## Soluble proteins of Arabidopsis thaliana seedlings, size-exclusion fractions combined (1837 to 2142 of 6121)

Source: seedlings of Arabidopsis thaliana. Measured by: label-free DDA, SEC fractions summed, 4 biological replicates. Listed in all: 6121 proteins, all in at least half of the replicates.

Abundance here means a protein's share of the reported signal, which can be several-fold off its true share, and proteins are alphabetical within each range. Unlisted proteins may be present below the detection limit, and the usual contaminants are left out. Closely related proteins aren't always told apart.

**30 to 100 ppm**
gene or accession	description
2ODDC23.1	Homoarginine-6-hydroxylase 2-ODD-C23.1
AAE17	Probable acyl-activating enzyme 17, peroxisomal
AAE5	Probable acyl-activating enzyme 5, peroxisomal
ABCI20	ABC transporter I family member 20
ACCT1	Acetyl-CoA acetyltransferase 1
ADK	Adenylate kinase 1, chloroplastic
ADT2	Arogenate dehydratase/prephenate dehydratase 2, chloroplastic
AIG2LC	AIG2-like protein C
AIG2LD	AIG2-like protein D
AK2	Aspartokinase 2, chloroplastic
ALDH2B7	Aldehyde dehydrogenase family 2 member B7, mitochondrial
APG3	Peptide chain release factor APG3, chloroplastic
APK1	Adenylyl-sulfate kinase 1, chloroplastic
APL2	Glucose-1-phosphate adenylyltransferase large subunit 2, chloroplastic
ARP4	Actin-related protein 4
AT1G01080	RNA-binding (RRM/RBD/RNP motifs) family protein
At1g07040	2-oxoadipate dioxygenase/decarboxylase, chloroplastic
AT1G09490	NAD(P)-binding Rossmann-fold superfamily protein
AT1G14710	hydroxyproline-rich glycoprotein family protein
At1g14930	Polyketide cyclase/dehydrase and lipid transport superfamily protein
At1g15730	Cobalamin biosynthesis CobW-like protein
AT1G19140.1	FUNCTIONS IN: molecular_function unknown
At1g22430	Alcohol dehydrogenase-like 1
At1g23100	GroES-like family protein
At1g29660	GDSL esterase/lipase At1g29660
At1g29840	alpha/beta-Hydrolases superfamily protein
AT1G29850	double-stranded DNA-binding family protein
AT1G30470	SIT4 phosphatase-associated family protein
At1g30910	Molybdenum cofactor sulfurase family protein
At1g36280	L-Aspartase-like family protein
At1g43190	Polypyrimidine tract-binding protein homolog 3
At1g43690	ubiquitin interaction motif-containing protein
AT1G49670.1	ARP protein (REF)
At1g54690/At1g08880	Probable histone H2AXb
At1g59600	ZCW7
AT1G63610	unknown protein
AT1G66070	Translation initiation factor eIF3 subunit
At1g68590	Small ribosomal subunit protein cS23z
At1g70820	phosphoglucomutase, putative / glucose phosphomutase, putative
At1g77670	Pyridoxal phosphate (PLP)-dependent transferases superfamily protein
AT2G07360	SH3 domain-containing protein
At2g25950	Protein of unknown function (DUF1000)
At2g28490	Vicilin-like seed storage protein At2g28490
AT2G31060	elongation factor family protein
At2g33590	NAD(P)-binding Rossmann-fold superfamily protein
At2g33840	Tyrosine--tRNA ligase 1, cytoplasmic
At2g34970	Trimeric LpxA-like enzyme
At2g35820	ureidoglycolate hydrolases
AT2G36360	Galactose oxidase/kelch repeat superfamily protein
At2g42690	Phospholipase A1-IIdelta
At2g44525	Protein of unknown function (DUF498/DUF598)
At3g07090	PPPDE putative thiol peptidase family protein
At3g07230	wound-responsive protein-related
AT3G07300	NagB/RpiA/CoA transferase-like superfamily protein
At3g08740	elongation factor P (EF-P) family protein
At3g09350	Fes1A
AT3G12915.1	Ribosomal protein S5/Elongation factor G/III/V family protein
AT3G15180	ARM repeat superfamily protein
AT3G15410	Leucine-rich repeat (LRR) family protein
AT3G15690.2	Single hybrid motif superfamily protein
At3g17770	Dihydroxyacetone kinase
At3g20370	TRAF-like family protein
AT3G23700.1	Nucleic acid-binding proteins superfamily
At3g26380	Melibiase family protein
At3g45190	SIT4 phosphatase-associated family protein
At3g45770	Enoyl-[acyl-carrier-protein] reductase, mitochondrial
AT3G48720.1	HXXXD-type acyl-transferase family protein
AT3G50590.1	Transducin/WD40 repeat-like superfamily protein
At3g52155	Uncharacterized protein At3g52155, chloroplastic
At3g52570	alpha/beta-Hydrolases superfamily protein
AT3G54440	glycoside hydrolase family 2 protein
At3g62810	complex 1 family protein / LVR family protein
At4g01870	tolB protein-related
At4g06599	Ubiquitin-like domain-containing CTD phosphatase
At4g09520	Cofactor-independent phosphoglycerate mutase
At4g12130	Putative transferase At4g12130, mitochondrial
At4g15545	Uncharacterized protein At4g15545
At4g17260	Lactate/malate dehydrogenase family protein
At4g17270	Putative MO25-like protein At4g17270
AT4G24270	EMBRYO DEFECTIVE 140
At4g24730	Manganese-dependent ADP-ribose/CDP-alcohol diphosphatase
At4g26910	Dihydrolipoyllysine-residue succinyltransferase component of 2-oxoglutarate dehydrogenase complex 2, mitochondrial
At4g29590	S-adenosyl-L-methionine-dependent methyltransferases superfamily protein
At4g33720	CAP (Cysteine-rich secretory proteins, Antigen 5, and Pathogenesis-related 1 protein) superfamily protein
At4g34215	Probable carbohydrate esterase At4g34215
At4g34730	Probable ribosome-binding factor A, chloroplastic
At4g35360	Pantothenate kinase
AT4G37550	Acetamidase/Formamidase family protein
AT4G39040.1	RNA-binding CRS1 / YhbY (CRM) domain protein
At5g01300	PEBP (phosphatidylethanolamine-binding protein) family protein
AT5G01670	NAD(P)-linked oxidoreductase superfamily protein
AT5G04420	Galactose oxidase/kelch repeat superfamily protein
AT5G08160	serine/threonine protein kinase 3
At5g10830	S-adenosyl-L-methionine-dependent methyltransferases superfamily protein
AT5G11330	FAD/NAD(P)-binding oxidoreductase family protein
At5g11340	Acyl-CoA N-acyltransferases (NAT) superfamily protein
At5g12410	THUMP domain-containing protein
At5g17580	BTB/POZ domain-containing protein At5g17580
AT5G18420	unknown protein
At5g42850	Thioredoxin-like protein Clot
At5g45510	Probable disease resistance protein At5g45510
At5g46070	Guanylate-binding family protein
At5g46420	16S rRNA processing protein RimM family
At5g48020	2-oxoglutarate (2OG) and Fe(II)-dependent oxygenase superfamily protein
At5g51830	Probable fructokinase-7
At5g52960	unknown protein
AT5G53620	unknown protein
AT5G54760.3	Translation initiation factor SUI1 family protein
At5g56260	Putative 4-hydroxy-4-methyl-2-oxoglutarate aldolase 3
AT5G57860.3	Ubiquitin-like superfamily protein
AT5G58740.1	HSP20-like chaperones superfamily protein
AT5G63620.1	GroES-like zinc-binding alcohol dehydrogenase family protein
At5g64460	Phosphoglycerate mutase-like protein 1
At5g67150	HXXXD-type acyl-transferase family protein
At5g67630	P-loop containing nucleoside triphosphate hydrolases superfamily protein
BGLU16	Beta-glucosidase 16
BGLU26	Beta-glucosidase 26, peroxisomal
BGLU42	Beta-glucosidase 42
BIO2	Biotin synthase, mitochondrial
CDC48E	Cell division control protein 48 homolog E
CHLP	Geranylgeranyl diphosphate reductase, chloroplastic
CINV2	Alkaline/neutral invertase CINV2
CLASP	CLIP-associated protein
CPA	N-carbamoylputrescine amidase
CPFTSY	Cell division protein FtsY homolog, chloroplastic
CPK5	Calcium-dependent protein kinase 5
CSN2	COP9 signalosome complex subunit 2
CSN6A	COP9 signalosome complex subunit 6a
CuAOgamma1	Amine oxidase [copper-containing] gamma 1
DABB1	Stress-response A/B barrel domain-containing protein DABB1
DCI1	Delta(3,5)-Delta(2,4)-dienoyl-CoA isomerase, peroxisomal
DHDPS1	4-hydroxy-tetrahydrodipicolinate synthase 1, chloroplastic
DJ1D	Protein DJ-1 homolog D
ECI3	Enoyl-CoA delta isomerase 3
ECT3	YTH domain-containing protein ECT3
ELP1	Elongator complex protein 1
EXA1	Protein ESSENTIAL FOR POTEXVIRUS ACCUMULATION 1
FH	Frataxin, mitochondrial
FKBP65	Peptidyl-prolyl cis-trans isomerase FKBP65
FLK	Flowering locus K homology domain
FLS1	Flavonol synthase/flavanone 3-hydroxylase
FMOGS-OX5	Flavin-containing monooxygenase FMO GS-OX5
FSD2	Superoxide dismutase [Fe] 2, chloroplastic
FTRA2	Ferredoxin-thioredoxin reductase subunit A2, chloroplastic
GAMMA-ADR	AP-1 complex subunit gamma-1
GDPDL4	Glycerophosphodiester phosphodiesterase GDPDL4
GGPPS1	Heterodimeric geranylgeranyl pyrophosphate synthase large subunit 1, chloroplastic
GH3.17	Indole-3-acetic acid-amido synthetase GH3.17
GLCAK1	Glucuronokinase 1
GLUTRBP	Glutamyl-tRNA reductase-binding protein, chloroplastic
GNL1	ARF guanine-nucleotide exchange factor GNL1
GPP1	(DL)-glycerol-3-phosphatase 1, mitochondrial
GRH1	GRR1-like protein 1
GRIP	Protein GRIP
GUN4	Tetrapyrrole-binding protein, chloroplastic
GYRBM	DNA gyrase subunit B, mitochondrial
HEXO1	Beta-hexosaminidase 1
HOZ	Non-canonical heme oxygenase HOZ, chloroplastic
HSP90-4	Heat shock protein 90-4
HVT1	DExH-box ATP-dependent RNA helicase DExH6
IBR3	Probable acyl-CoA dehydrogenase IBR3
IGMT1	Indole glucosinolate O-methyltransferase 1
INVB	Probable alkaline/neutral invertase B
ISA3	Isoamylase 3, chloroplastic
ISE2	DExH-box ATP-dependent RNA helicase DExH15 chloroplastic
JAL35	Jacalin-related lectin 35
KIN10	SNF1-related protein kinase catalytic subunit alpha KIN10
LOG8	Cytokinin riboside 5'-monophosphate phosphoribohydrolase LOG8
LTP5	Non-specific lipid-transfer protein 5
MAP2B	Methionine aminopeptidase 2B
MCCB	Methylcrotonoyl-CoA carboxylase beta chain, mitochondrial
MENB	1,4-dihydroxy-2-naphthoyl-CoA synthase, peroxisomal
MES3	Methylesterase 3
MOB1A	MOB kinase activator-like 1A
MORF6	Multiple organellar RNA editing factor 6, mitochondrial
MRF1	MA3 DOMAIN-CONTAINING TRANSLATION REGULATORY FACTOR 1
MRSA2	Peptide methionine sulfoxide reductase A2
MSI4	WD-40 repeat-containing protein MSI4
MTERF4	Transcription termination factor MTERF4, chloroplastic
NBP35	Cytosolic Fe-S cluster assembly factor NBP35
NCA1	Protein NCA1
NIFU1	NifU-like protein 1, chloroplastic
NOP5-2	Probable nucleolar protein 5-2
NRP2	NAP1-related protein 2
NRPB3	DNA-directed RNA polymerases II, IV and V subunit 3
NUDT16	Nudix hydrolase 16, mitochondrial
NUDT23	Nudix hydrolase 23, chloroplastic
NUDT7	Nudix hydrolase 7
OBAP1A	Oil body-associated protein 1A
ORP3C	Oxysterol-binding protein-related protein 3C
OTU4	OVARIAN TUMOR DOMAIN-containing deubiquitinating enzyme 4
PAB	Protein IN CHLOROPLAST ATPASE BIOGENESIS, chloroplastic
PAL2	Phenylalanine ammonia-lyase 2
PAP1	Probable plastid-lipid-associated protein 1, chloroplastic
PAP85	Vicilin-like seed storage protein At3g22640
PATL4	Patellin-4
PBE2	Proteasome subunit beta type-5-B
PDIL1-6	Protein disulfide isomerase-like 1-6
PDIL2-3	Protein disulfide-isomerase 2-3
PEPR1	Leucine-rich repeat receptor-like protein kinase PEPR1
PER21	Peroxidase 21
PFP-BETA2	Pyrophosphate--fructose 6-phosphate 1-phosphotransferase subunit beta 2
PLDALPHA2	Phospholipase D alpha 2
PME32	Probable pectinesterase/pectinesterase inhibitor 32
PP2AB2	Serine/threonine protein phosphatase 2A 55 kDa regulatory subunit B beta isoform
PRFB1	Peptide chain release factor PrfB1, chloroplastic
PRR2	Pinoresinol reductase 2
PRS1	Ribose-phosphate pyrophosphokinase 1, chloroplastic
PRS3	Ribose-phosphate pyrophosphokinase 3, chloroplastic
PTAC2	Pentatricopeptide repeat-containing protein At1g74850, chloroplastic
QS	Quinolinate synthase, chloroplastic
RANBP1C	Ran-binding protein 1 homolog c
RBG4	Glycine-rich RNA-binding protein 4, mitochondrial
RBSK	Ribokinase
RFS5	Probable galactinol--sucrose galactosyltransferase 5
RGTA1	Geranylgeranyl transferase type-2 subunit alpha 1
RH39	DEAD-box ATP-dependent RNA helicase 39
RPL14A	Large ribosomal subunit protein eL14z
rpl23-A	Large ribosomal subunit protein uL23cz/uL23cy
RPL31B	Large ribosomal subunit protein eL31y
RPL32B	Large ribosomal subunit protein eL32y
RPL35	Large ribosomal subunit protein bL35c
rpoA	DNA-directed RNA polymerase subunit alpha
rpoC1	DNA-directed RNA polymerase subunit beta'
RPP1C	Large ribosomal subunit protein P1y
RPS16A	Small ribosomal subunit protein uS9z
RPS6	Small ribosomal subunit protein bS6c
SAE2	SUMO-activating enzyme subunit 2
SBE2.1	1,4-alpha-glucan-branching enzyme 2-1, chloroplastic/amyloplastic
SCE1	SUMO-conjugating enzyme SCE1
SDHAF2	Succinate dehydrogenase assembly factor 2, mitochondrial
SEC23B	Protein transport protein SEC23 B
SEC24C	Protein transport protein SEC24 C
SEC8	Exocyst complex component SEC8
SIK1	Serine/threonine-protein kinase 1
SK2	Shikimate kinase 2, chloroplastic
SKD1	Protein SUPPRESSOR OF K(+) TRANSPORT GROWTH DEFECT 1
SLY1	SEC1 family transport protein SLY1
SMD3B	Small nuclear ribonucleoprotein SmD3b
SOQ1	Protein SUPPRESSOR OF QUENCHING 1, chloroplastic
SOT12	Cytosolic sulfotransferase 12
SPS2	Probable sucrose-phosphate synthase 2
SRK2A	Serine/threonine-protein kinase SRK2A
SRK2G	Serine/threonine-protein kinase SRK2G
SUMO2	Small ubiquitin-related modifier 2
SYCO	Cysteine--tRNA ligase, chloroplastic/mitochondrial
SYNC3	Asparagine--tRNA ligase, cytoplasmic 3
TDX	TPR repeat-containing thioredoxin TDX
TFCB	Tubulin-folding cofactor B
TGG3	Putative myrosinase 3
TIC40	Protein TIC 40, chloroplastic
TIR	Toll/interleukin-1 receptor-like protein
TL29	Thylakoid lumenal 29 kDa protein, chloroplastic
TOL3	TOM1-like protein 3
TPLATE	Protein TPLATE
TRS130	Trafficking protein particle complex II-specific subunit 130 homolog
UBC2	Ubiquitin-conjugating enzyme E2 2
UBP1C	Oligouridylate-binding protein 1C
UCH2	Ubiquitin carboxyl-terminal hydrolase 2
UGT71B1	UDP-glycosyltransferase 71B1
UGT71B7	UDP-glycosyltransferase 71B7
UGT75D1	UDP-glycosyltransferase 75D1
UGT79B2	UDP-glycosyltransferase 79B2
UKL2	Uridine/cytidine kinase UKL1, chloroplastic
UREG	Urease accessory protein G
URH2	Probable uridine nucleosidase 2
UXS5	UDP-glucuronic acid decarboxylase 5
VHA-B2	V-type proton ATPase subunit B2
VHA-G1	V-type proton ATPase subunit G1
VPS26A	Vacuolar protein sorting-associated protein 26A
VPS32.2	Vacuolar protein sorting-associated protein 32 homolog 2
VPS51	Vacuolar protein sorting-associated protein 51 homolog
VPS52	Vacuolar protein sorting-associated protein 52 A
VSR1	Vacuolar-sorting receptor 1
WHY1	Single-stranded DNA-binding protein WHY1, chloroplastic
WHY3	Single-stranded DNA-binding protein WHY3, chloroplastic
ZDS1	Zeta-carotene desaturase, chloroplastic/chromoplastic

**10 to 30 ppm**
gene or accession	name
AP2M	AP-2 complex subunit mu
AT1G70570	anthranilate phosphoribosyltransferase, putative
AT1G78150	unknown protein
AT2G10940	Bifunctional inhibitor/lipid-transfer protein/seed storage 2S albumin superfamily protein
AT3G10970	Haloacid dehalogenase-like hydrolase (HAD) superfamily protein
At3g18390	CRS1 / YhbY (CRM) domain-containing protein
At3g19508	LYR motif-containing protein At3g19508
AT3G28300.1	Protein of unknown function (DUF677)
At3g50270	HXXXD-type acyl-transferase family protein
At4g21110	G10 family protein
AT5G10330.2	histidinol phosphate aminotransferase 1
CFM3A	CRM-domain containing factor CFM3A, chloroplastic/mitochondrial
CLH1	Chlorophyllase-1
DDB1B	DNA damage-binding protein 1b
ERF1-2	Eukaryotic peptide chain release factor subunit 1-2
ICDH	Peroxisomal isocitrate dehydrogenase [NADP]
NUDT1	Nudix hydrolase 1
PRMT10	Protein arginine N-methyltransferase PRMT10
PTAC10	Protein PLASTID TRANSCRIPTIONALLY ACTIVE 10
PTAC14	Protein PLASTID TRANSCRIPTIONALLY ACTIVE 14
PUMY	Pseudouridine-5'-phosphate glycosidase
RABC1	Ras-related protein RABC1
RH22	DEAD-box ATP-dependent RNA helicase 22
RPL30B	Large ribosomal subunit protein eL30y
rps12-A	Small ribosomal subunit protein uS12cz/uS12cy
SAT5	Serine acetyltransferase 5
SPT6	Transcription elongation factor SPT6 homolog
UBC14	Ubiquitin-conjugating enzyme E2 14
VHA-F	V-type proton ATPase subunit F